== CCT5, Uncharacterized protein, Cavia porcellus [H0UXK6] ==

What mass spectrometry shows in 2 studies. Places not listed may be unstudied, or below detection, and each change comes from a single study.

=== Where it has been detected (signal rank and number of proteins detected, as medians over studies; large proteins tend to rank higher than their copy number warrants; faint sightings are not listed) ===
  retina  rank 180 of 6600 (1 study)
  sclera  rank 240 of 6100 (1 study)
  choroid  rank 330 of 6700 (1 study)
  cochlea  rank 370 of 1300 (1 study)